dolichyl-diphosphooligosaccharide--protein glycotransferase (STT3B), Macaca fascicularis

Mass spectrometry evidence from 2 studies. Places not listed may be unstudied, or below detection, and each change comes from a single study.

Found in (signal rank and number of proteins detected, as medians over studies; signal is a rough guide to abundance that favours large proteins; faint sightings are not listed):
- liver: no. 1200 of 4300 (1 study)
- spinal cord: no. 2700 of 5200 (1 study)
- cerebral cortex: no. 3300 of 5300 (1 study)